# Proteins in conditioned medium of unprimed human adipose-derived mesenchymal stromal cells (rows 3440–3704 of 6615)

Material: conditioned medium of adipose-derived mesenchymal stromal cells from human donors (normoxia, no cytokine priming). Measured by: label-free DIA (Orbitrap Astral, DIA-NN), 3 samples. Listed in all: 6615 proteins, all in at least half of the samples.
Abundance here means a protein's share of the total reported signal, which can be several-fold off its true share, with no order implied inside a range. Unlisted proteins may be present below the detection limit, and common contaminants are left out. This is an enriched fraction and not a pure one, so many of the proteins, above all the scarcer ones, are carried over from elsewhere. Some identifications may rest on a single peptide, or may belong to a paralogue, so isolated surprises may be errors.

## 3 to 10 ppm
• AACS Acetoacetyl-CoA synthetase: usual location: cytoplasm and cytosol
• AAK1 AP2-associated protein kinase 1: usual location: cell membrane and membrane
• AAMDC Mth938 domain-containing protein: usual location: cytoplasm
• ACAN Aggrecan core protein: usual location: secreted and extracellular space
• ACOX1 Peroxisomal acyl-coenzyme A oxidase 1: usual location: peroxisome
• AGK Acylglycerol kinase, mitochondrial: usual location: mitochondrion
• AK5 Adenylate kinase isoenzyme 5: usual location: cytoplasm
• AK6 Adenylate kinase isoenzyme 6: usual location: cytoplasm and nucleus
• ALG2 Alpha-1,3/1,6-mannosyltransferase ALG2: usual location: endoplasmic reticulum
• ANAPC7 Anaphase-promoting complex subunit 7: usual location: cytoplasm and cytoskeleton
• ANLN Anillin: usual location: nucleus and cytoplasm
• ANO6 Anoctamin-6: usual location: cell membrane
• APBB1IP Amyloid beta A4 precursor protein-binding family B member 1-interacting protein: usual location: cell membrane and cell projection
• ARFGAP2 ADP-ribosylation factor GTPase-activating protein 2: usual location: cytoplasm and Golgi
• ARFGEF2 Brefeldin A-inhibited guanine nucleotide-exchange protein 2: usual location: cytoplasm and membrane
• ARHGAP35 Rho GTPase-activating protein 35: usual location: cytoplasm and cytoskeleton
• ARMC9 LisH domain-containing protein ARMC9: usual location: cytoplasm and cytoskeleton
• ARMCX3 Armadillo repeat-containing X-linked protein 3: usual location: mitochondrion and cytoplasm
• ARMH3 Armadillo-like helical domain-containing protein 3: usual location: Golgi and cytoplasm
• ASH2L Set1/Ash2 histone methyltransferase complex subunit ASH2: usual location: nucleus
• ATP2B2 Plasma membrane calcium-transporting ATPase 2: usual location: cell membrane and synapse
• AVEN Cell death regulator Aven: usual location: endomembrane system
• B3GLCT Beta-1,3-glucosyltransferase: usual location: endoplasmic reticulum
• B3GNT9 UDP-GlcNAc:betaGal beta-1,3-N-acetylglucosaminyltransferase 9: usual location: Golgi
• BABAM2 BRISC and BRCA1-A complex member 2: usual location: cytoplasm and nucleus
• BAZ1B Tyrosine-protein kinase BAZ1B: usual location: nucleus
• BCAS2 Pre-mRNA-splicing factor SPF27: usual location: nucleus and nucleolus
• BDNF Neurotrophic factor BDNF precursor form: usual location: secreted
• BID BH3-interacting domain death agonist: usual location: cytoplasm and mitochondrion
• BLOC1S6 Biogenesis of lysosome-related organelles complex 1 subunit 6: usual location: cytoplasm and membrane
• C2orf76 UPF0538 protein C2orf76
• C5orf22 UPF0489 protein C5orf22
• CAMK1 Calcium/calmodulin-dependent protein kinase type 1: usual location: cytoplasm and nucleus
• CAPN7 Calpain-7: usual location: nucleus
• CARNMT1 Carnosine N-methyltransferase: usual location: cytoplasm and cytosol
• CASTOR2 Cytosolic arginine sensor for mTORC1 subunit 2: usual location: cytoplasm and cytosol
• CCDC93 Coiled-coil domain-containing protein 93: usual location: early endosome
• CDC34 Ubiquitin-conjugating enzyme E2 R1: usual location: cytoplasm and nucleus
• CDK2AP1 Cyclin-dependent kinase 2-associated protein 1: usual location: nucleus and chromosome
• CDON Cell adhesion molecule-related/down-regulated by oncogenes: usual location: cell membrane
• CERT1 Ceramide transfer protein: usual location: cytoplasm and Golgi
• CFAP20 Cilia- and flagella-associated protein 20: usual location: nucleus and cytoplasm
• CHCHD2 Coiled-coil-helix-coiled-coil-helix domain-containing protein 2: usual location: nucleus and mitochondrion
• CHM Rab proteins geranylgeranyltransferase component A 1: usual location: cytoplasm and cytosol
• CHPF2 Chondroitin sulfate glucuronyltransferase: usual location: Golgi
• CISD1 CDGSH iron-sulfur domain-containing protein 1: usual location: mitochondrion
• CLCN7 H(+)/Cl(-) exchange transporter 7: usual location: lysosome
• CLDND1 Claudin domain-containing protein 1: usual location: cell junction and tight junction
• CLPB Mitochondrial disaggregase: usual location: mitochondrion
• COA3 Cytochrome c oxidase assembly factor 3 homolog, mitochondrial: usual location: mitochondrion
• COG4 Conserved oligomeric Golgi complex subunit 4: usual location: cytoplasm and cytosol
• COL13A1 Collagen alpha-1(XIII) chain: usual location: cell membrane and postsynaptic cell membrane
• COMMD2 COMM domain-containing protein 2: usual location: cytoplasm
• COMMD8 COMM domain-containing protein 8: usual location: cytoplasm and nucleus
• CPXM2 Inactive carboxypeptidase-like protein X2: usual location: secreted
• CRELD2 Protein disulfide isomerase CRELD2: usual location: endoplasmic reticulum
• CRISPLD2 Cysteine-rich secretory protein LCCL domain-containing 2: usual location: secreted
• CSMD2 CUB and sushi domain-containing protein 2: usual location: cell membrane
• CTR9 RNA polymerase-associated protein CTR9 homolog: usual location: nucleus
• CYB5B Cytochrome b5 type B: usual location: mitochondrion
• CYP1B1 Cytochrome P450 1B1: usual location: endoplasmic reticulum and microsome membrane
• DENR Density-regulated protein: usual location: cytoplasm
• DHCR24 Delta(24)-sterol reductase: usual location: endoplasmic reticulum and Golgi
• DHX29 ATP-dependent RNA helicase DHX29: usual location: cytoplasm
• DHX34 Probable ATP-dependent RNA helicase DHX34
• DNAJC17 DnaJ homolog subfamily C member 17: usual location: cytoplasm and nucleus
• DPF2 Zinc finger protein ubi-d4: usual location: nucleus and cytoplasm
• DPY19L1 Protein C-mannosyl-transferase DPY19L1: usual location: endoplasmic reticulum
• ENO3 Beta-enolase: usual location: cytoplasm
• ENTPD6 Ectonucleoside triphosphate diphosphohydrolase 6: usual location: Golgi and secreted
• EPHB2 Ephrin type-B receptor 2: usual location: cell membrane and cell projection
• EPS8L2 Epidermal growth factor receptor kinase substrate 8-like protein 2: usual location: cytoplasm and cell projection
• EXOC3L2 Exocyst complex component 3-like protein 2
• EXOC7 Exocyst complex component 7: usual location: cytoplasm and cytosol
• EXOC8 Exocyst complex component 8: usual location: cytoplasm and perinuclear region
• FAM20B Glycosaminoglycan xylosylkinase: usual location: Golgi
• FJX1 Four-jointed box protein 1: usual location: secreted
• FKRP Ribitol 5-phosphate transferase FKRP: usual location: Golgi and secreted
• FTSJ3 pre-rRNA 2'-O-ribose RNA methyltransferase FTSJ3: usual location: nucleus and nucleolus
• FYCO1 FYVE and coiled-coil domain-containing protein 1: usual location: cytoplasmic vesicle and autophagosome
• GABARAPL2 Gamma-aminobutyric acid receptor-associated protein-like 2: usual location: cytoplasmic vesicle and autophagosome
• GAK Cyclin-G-associated kinase: usual location: cytoplasm and perinuclear region
• GALNT4 Polypeptide N-acetylgalactosaminyltransferase 4: usual location: Golgi
• GAPVD1 GTPase-activating protein and VPS9 domain-containing protein 1: usual location: membrane and endosome
• GLMN Glomulin
• GNE Bifunctional UDP-N-acetylglucosamine 2-epimerase/N-acetylmannosamine kinase: usual location: cytoplasm and cytosol
• GOLGA2 Golgin subfamily A member 2: usual location: Golgi and endoplasmic reticulum
• H1-3 Histone H1.3: usual location: nucleus and chromosome
• HABP4 Intracellular hyaluronan-binding protein 4: usual location: nucleus and cytoplasm
• HAGH Hydroxyacylglutathione hydrolase, mitochondrial: usual location: mitochondrion and cytoplasm
• HGH1 Protein HGH1 homolog
• HNMT Histamine N-methyltransferase: usual location: cytoplasm
• HRAS GTPase HRas: usual location: cell membrane and Golgi
• HSD17B11 Estradiol 17-beta-dehydrogenase 11: usual location: endoplasmic reticulum and lipid droplet
• HSPB8 Heat shock protein beta-8: usual location: cytoplasm and nucleus
• ICAM1 Intercellular adhesion molecule 1: usual location: membrane
• IDH3G Isocitrate dehydrogenase [NAD] subunit gamma, mitochondrial: usual location: mitochondrion
• IDUA Alpha-L-iduronidase: usual location: lysosome
• IFT27 Intraflagellar transport protein 27 homolog: usual location: cell projection and cilium
• IMPDH1 Inosine-5'-monophosphate dehydrogenase 1: usual location: cytoplasm and nucleus
• INPPL1 Phosphatidylinositol 3,4,5-trisphosphate 5-phosphatase 2: usual location: cytoplasm and cytosol
• IRF3 Interferon regulatory factor 3: usual location: cytoplasm and nucleus
• ISOC2 Isochorismatase domain-containing protein 2: usual location: cytoplasm and nucleus
• ITCH E3 ubiquitin-protein ligase Itchy homolog: usual location: cell membrane and cytoplasm
• ITSN1 Intersectin-1: usual location: endomembrane system and synapse
• JMJD8 JmjC domain-containing protein 8: usual location: endoplasmic reticulum and cytoplasm
• JPT2 Jupiter microtubule associated homolog 2: usual location: cytoplasm and nucleus
• KBTBD4 Kelch repeat and BTB domain-containing protein 4
• KCTD11 BTB/POZ domain-containing protein KCTD11
• KIRREL1 Kin of IRRE-like protein 1: usual location: cell membrane
• KYAT1 Kynurenine--oxoglutarate transaminase 1: usual location: cytoplasm and cytosol
• LCP1 Plastin-2: usual location: cytoplasm and cytoskeleton
• LNPK Endoplasmic reticulum junction formation protein lunapark: usual location: endoplasmic reticulum
• LOXL4 Lysyl oxidase homolog 4: usual location: secreted and extracellular space
• LPAR1 Lysophosphatidic acid receptor 1: usual location: cell surface and cell membrane
• LRRC8C Volume-regulated anion channel subunit LRRC8C: usual location: cell membrane and endoplasmic reticulum
• LRRFIP2 Leucine-rich repeat flightless-interacting protein 2
• LUZP1 Leucine zipper protein 1: usual location: cytoplasm and cytoskeleton
• LYPLAL1 Lysophospholipase-like protein 1: usual location: cytoplasm and cytosol
• MAP4K5 Mitogen-activated protein kinase kinase kinase kinase 5: usual location: cytoplasm
• MAP7D1 MAP7 domain-containing protein 1: usual location: cytoplasm and cytoskeleton
• MAPKAPK2 MAP kinase-activated protein kinase 2: usual location: cytoplasm and nucleus
• MAVS Mitochondrial antiviral-signaling protein: usual location: mitochondrion and peroxisome
• MBOAT7 Membrane-bound acylglycerophosphatidylinositol O-acyltransferase MBOAT7: usual location: endoplasmic reticulum
• MICAL2 [F-actin]-monooxygenase MICAL2: usual location: nucleus and cytoplasm
• MICOS10 MICOS complex subunit MIC10: usual location: mitochondrion
• MMUT Methylmalonyl-CoA mutase, mitochondrial: usual location: mitochondrion and cytoplasm
• MOB4 MOB-like protein phocein: usual location: cytoplasm and perinuclear region
• MORF4L1 Mortality factor 4-like protein 1: usual location: nucleus
• MRFAP1 MORF4 family-associated protein 1: usual location: nucleus and cytoplasm
• MRPL1 Large ribosomal subunit protein uL1m: usual location: mitochondrion
• MRPL11 Large ribosomal subunit protein uL11m: usual location: mitochondrion
• MRPL46 Large ribosomal subunit protein mL46: usual location: mitochondrion
• MRPS25 Small ribosomal subunit protein mS25: usual location: mitochondrion
• MSRB3 Methionine-R-sulfoxide reductase B3: usual location: endoplasmic reticulum and mitochondrion
• MTMR9 Myotubularin-related protein 9: usual location: cytoplasm and cell projection
• MXRA7 Matrix-remodeling-associated protein 7: usual location: membrane
• MYADM Myeloid-associated differentiation marker: usual location: membrane
• MYL6B Myosin light chain 6B
• MYO5A Unconventional myosin-Va
• NAT14 Probable N-acetyltransferase 14: usual location: membrane
• NAV1 Neuron navigator 1: usual location: cytoplasm and cytoskeleton
• NDUFA3 NADH dehydrogenase [ubiquinone] 1 alpha subcomplex subunit 3: usual location: mitochondrion
• NDUFAF4 NADH dehydrogenase [ubiquinone] 1 alpha subcomplex assembly factor 4: usual location: mitochondrion and membrane
• NDUFB2 NADH dehydrogenase [ubiquinone] 1 beta subcomplex subunit 2, mitochondrial: usual location: mitochondrion
• NDUFB5 NADH dehydrogenase [ubiquinone] 1 beta subcomplex subunit 5, mitochondrial: usual location: mitochondrion
• NDUFS3 NADH dehydrogenase [ubiquinone] iron-sulfur protein 3, mitochondrial: usual location: mitochondrion
• NEK7 Serine/threonine-protein kinase Nek7: usual location: nucleus and cytoplasm
• NF1 Neurofibromin: usual location: nucleus and nucleolus
• NFIC Nuclear factor 1 C-type: usual location: nucleus
• NFU1 NFU1 iron-sulfur cluster scaffold homolog, mitochondrial: usual location: mitochondrion and cytoplasm
• NME3 Nucleoside diphosphate kinase 3: usual location: mitochondrion and cytoplasm
• NOL9 Polynucleotide 5'-hydroxyl-kinase NOL9: usual location: nucleus and nucleolus
• NPC1 NPC intracellular cholesterol transporter 1: usual location: late endosome membrane and lysosome
• NSUN2 RNA cytosine C(5)-methyltransferase NSUN2: usual location: nucleus and nucleolus
• NUBP2 Cytosolic Fe-S cluster assembly factor NUBP2: usual location: nucleus and cytoplasm
• NUDT1 Oxidized purine nucleoside triphosphate hydrolase: usual location: cytoplasm and cytosol
• NUP153 Nuclear pore complex protein Nup153: usual location: nucleus and nuclear pore complex
• NUP58 Nucleoporin p58/p45: usual location: nucleus and nuclear pore complex
• NUP88 Nuclear pore complex protein Nup88: usual location: nucleus and nuclear pore complex
• OLFM2 Noelin-2: usual location: secreted and synapse
• OPLAH 5-oxoprolinase: usual location: cytoplasm and cytosol
• OSMR Oncostatin-M-specific receptor subunit beta: usual location: membrane
• OTUD6B Deubiquitinase OTUD6B
• OVCA2 Esterase OVCA2
• PAAF1 Proteasomal ATPase-associated factor 1
• PAK1 Serine/threonine-protein kinase PAK 1: usual location: cytoplasm and cell junction
• PCBD1 Pterin-4-alpha-carbinolamine dehydratase: usual location: cytoplasm and nucleus
• PDXP Chronophin: usual location: cytoplasm and cytosol
• PELO Protein pelota homolog: usual location: cytoplasm
• PHAF1 Phagosome assembly factor 1: usual location: cytoplasm and preautophagosomal structure
• PIK3R1 Phosphatidylinositol 3-kinase regulatory subunit alpha
• PITPNC1 Cytoplasmic phosphatidylinositol transfer protein 1: usual location: cytoplasm
• PKN1 Serine/threonine-protein kinase N1: usual location: cytoplasm and nucleus
• PLA1A Phospholipase A1 member A: usual location: secreted
• POLE3 DNA polymerase epsilon subunit 3: usual location: nucleus
• POLR2B DNA-directed RNA polymerase II subunit RPB2: usual location: nucleus
• POLR2G DNA-directed RNA polymerase II subunit RPB7: usual location: nucleus
• PPAT Amidophosphoribosyltransferase
• PPIG Peptidyl-prolyl cis-trans isomerase G: usual location: nucleus
• PPIL4 Peptidyl-prolyl cis-trans isomerase-like 4: usual location: nucleus
• PPP1R9B Neurabin-2: usual location: cytoplasm and cytoskeleton
• PPP4R2 Serine/threonine-protein phosphatase 4 regulatory subunit 2: usual location: cytoplasm and cytoskeleton
• PPP4R3A Serine/threonine-protein phosphatase 4 regulatory subunit 3A: usual location: cytoplasm and cytoskeleton
• PREB Guanine nucleotide-exchange factor SEC12: usual location: endoplasmic reticulum and nucleus
• PRKAB1 5'-AMP-activated protein kinase subunit beta-1
• PRKCA Protein kinase C alpha type: usual location: cytoplasm and cell membrane
• PRKCE Protein kinase C epsilon type: usual location: cytoplasm and cytoskeleton
• PRP4K Serine/threonine-protein kinase PRP4 homolog: usual location: nucleus and chromosome
• PRPSAP1 Phosphoribosyl pyrophosphate synthase-associated protein 1
• PSD3 PH and SEC7 domain-containing protein 3: usual location: cell membrane and cell projection
• PSMB10 Proteasome subunit beta type-10: usual location: cytoplasm and nucleus
• PSMG2 Proteasome assembly chaperone 2: usual location: nucleus
• PSMG4 Proteasome assembly chaperone 4
• PTGS2 Prostaglandin G/H synthase 2: usual location: microsome membrane and endoplasmic reticulum
• PTK2 Focal adhesion kinase 1: usual location: cell junction and focal adhesion
• RAB4A Ras-related protein Rab-4A: usual location: membrane and cytoplasm
• RAP2C Ras-related protein Rap-2c: usual location: cytoplasm and recycling endosome membrane
• RAVER1 Ribonucleoprotein PTB-binding 1: usual location: nucleus and cytoplasm
• RBM28 RNA-binding protein 28: usual location: nucleus and nucleolus
• RCL1 RNA 3'-terminal phosphate cyclase-like protein: usual location: nucleus and nucleolus
• RELN Reelin: usual location: secreted and extracellular space
• RIPOR1 Rho family-interacting cell polarization regulator 1: usual location: cytoplasm and Golgi
• RNF25 E3 ubiquitin-protein ligase RNF25: usual location: cytoplasm
• RPAP3 RNA polymerase II-associated protein 3
• RPL36A Large ribosomal subunit protein eL42: usual location: cytoplasm
• RRP12 RRP12-like protein: usual location: nucleus and nucleolus
• RRP1B Ribosomal RNA processing protein 1 homolog B: usual location: nucleus and nucleolus
• SARS2 Serine--tRNA ligase, mitochondrial: usual location: mitochondrion
• SCRIB Protein scribble homolog: usual location: cell membrane and cell junction
• SERPINI1 Neuroserpin: usual location: secreted and cytoplasmic vesicle
• SGSH N-sulphoglucosamine sulphohydrolase: usual location: lysosome
• SH3BP1 SH3 domain-binding protein 1: usual location: cell projection and cell junction
• SHC1 SHC-transforming protein 1: usual location: cytoplasm and cell junction
• SHFL Shiftless antiviral inhibitor of ribosomal frameshifting protein: usual location: cytoplasm and nucleus
• SLC25A20 Mitochondrial carnitine/acylcarnitine carrier protein: usual location: mitochondrion
• SLC38A10 Solute carrier family 38 member 10: usual location: membrane
• SLC44A2 Choline transporter-like protein 2: usual location: cell membrane and mitochondrion
• SLC4A7 Sodium bicarbonate cotransporter 3: usual location: basolateral cell membrane and apical cell membrane
• SLTM SAFB-like transcription modulator: usual location: nucleus
• SMC3 Structural maintenance of chromosomes protein 3: usual location: nucleus and chromosome
• SMC6 Structural maintenance of chromosomes protein 6: usual location: nucleus and chromosome
• SNCG Gamma-synuclein: usual location: cytoplasm and perinuclear region
• SNX18 Sorting nexin-18: usual location: endomembrane system and endosome membrane
• SNX33 Sorting nexin-33: usual location: cytoplasm and cytosol
• SORBS3 Vinexin: usual location: cell junction and cytoplasm
• SPARCL1 SPARC-like protein 1: usual location: secreted and extracellular space
• SPECC1L Cytospin-A: usual location: cytoplasm and cytoskeleton
• SPIN1 Spindlin-1: usual location: nucleus and nucleolus
• ST3GAL4 CMP-N-acetylneuraminate-beta-galactosamide-alpha-2,3-sialyltransferase 4: usual location: Golgi and secreted
• STRN3 Striatin-3: usual location: cytoplasm and membrane
• STX4 Syntaxin-4: usual location: cell membrane and cell projection
• SYAP1 Synapse-associated protein 1: usual location: cytoplasm and perinuclear region
• SYNRG Synergin gamma: usual location: cytoplasm and Golgi
• TACC1 Transforming acidic coiled-coil-containing protein 1: usual location: cytoplasm and nucleus
• TBC1D4 TBC1 domain family member 4: usual location: cytoplasm
• TG Thyroglobulin: usual location: secreted
• THOC1 THO complex subunit 1: usual location: nucleus and nucleoplasm
• TKFC Triokinase/FMN cyclase
• TM9SF4 Transmembrane 9 superfamily member 4: usual location: membrane and Golgi
• TMTC3 Protein O-mannosyl-transferase TMTC3: usual location: membrane and endoplasmic reticulum
• TNFAIP2 Tumor necrosis factor alpha-induced protein 2
• TOP2B DNA topoisomerase 2-beta: usual location: nucleus and nucleolus
• TRAPPC1 Trafficking protein particle complex subunit 1: usual location: Golgi and endoplasmic reticulum
• TRMT11 tRNA (guanine(10)-N(2))-methyltransferase TRMT11: usual location: cytoplasm
• TSPAN14 Tetraspanin-14: usual location: cell membrane
• TXNDC15 Thioredoxin domain-containing protein 15: usual location: cell projection and cilium membrane
• TXNDC9 Thioredoxin domain-containing protein 9: usual location: cytoplasm and nucleus
• UAP1L1 UDP-N-acetylhexosamine pyrophosphorylase-like protein 1
• UBE4B Ubiquitin conjugation factor E4 B: usual location: cytoplasm and nucleus
• UBR2 E3 ubiquitin-protein ligase UBR2: usual location: nucleus and chromosome
• UBXN6 UBX domain-containing protein 6: usual location: cytoplasm and cytosol
• UTP23 rRNA-processing protein UTP23 homolog: usual location: nucleus and nucleolus
• VAMP3 Vesicle-associated membrane protein 3: usual location: early endosome membrane and recycling endosome membrane
• VKORC1L1 Vitamin K epoxide reductase complex subunit 1-like protein 1: usual location: endoplasmic reticulum
• VPS33B Vacuolar protein sorting-associated protein 33B: usual location: late endosome membrane and lysosome
• VPS41 Vacuolar protein sorting-associated protein 41 homolog: usual location: endosome membrane and late endosome membrane
• WASHC2A WASH complex subunit 2A: usual location: early endosome membrane and cell membrane
• WDR3 WD repeat-containing protein 3: usual location: nucleus and nucleolus
• WDR36 WD repeat-containing protein 36: usual location: nucleus and nucleolus
• WTAP Pre-mRNA-splicing regulator WTAP: usual location: nucleus and nucleoplasm
• XPNPEP2 Xaa-Pro aminopeptidase 2: usual location: cell membrane
• XRCC4 DNA repair protein XRCC4: usual location: nucleus and chromosome
• ZNF706 Zinc finger protein 706: usual location: cytoplasm and nucleus
• ZW10 Centromere/kinetochore protein zw10 homolog: usual location: cytoplasm and endoplasmic reticulum